**Naphthalene versus control: lipids in female mouse lung airways at 24 hours**

Female mice received naphthalene or a control treatment. Their lung conducting airways were microdissected 24 hours later and profiled for lipids by liquid chromatography–mass spectrometry. Naphthalene is bioactivated by cytochrome P450 enzymes in airway club cells, where it depletes glutathione and causes cytotoxic injury to the airway lining.

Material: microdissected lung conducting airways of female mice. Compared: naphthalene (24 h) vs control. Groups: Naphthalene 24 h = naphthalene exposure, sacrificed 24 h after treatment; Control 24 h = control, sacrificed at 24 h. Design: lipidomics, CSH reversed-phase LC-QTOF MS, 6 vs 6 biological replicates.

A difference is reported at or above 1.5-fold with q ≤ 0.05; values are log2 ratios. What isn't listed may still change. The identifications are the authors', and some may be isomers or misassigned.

Of 307 compounds tested, 5 were higher and 1 lower in “Naphthalene 24 h” than in “Control 24 h”.

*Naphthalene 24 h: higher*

| molecule | log2 fold change | consistent replicates |
| --- | --- | --- |
| TG 58:11 | +1.3 | 6/6 |
| TG 60:12 | +1.2 | 6/6 |
| TG 58:10 | +1.1 | 6/6 |
| PE 39:6 | +0.9 | 6/6 |
| PC 37:3 | +0.6 | 6/6 |

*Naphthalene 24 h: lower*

| molecule | log2 fold change | consistent replicates |
| --- | --- | --- |
| PC 28:0 | -1.0 | 6/6 |

The increases centre on very-long, highly polyunsaturated triacylglycerols (TG 58:10, TG 58:11, TG 60:12), which probably carry docosahexaenoic or other long-chain polyunsaturated fatty acids. LPC 18:3 was essentially not detected after naphthalene, so its very large fold reflects a signal near zero rather than a measured ratio. Microdissected airways may also include some neighbouring tissue.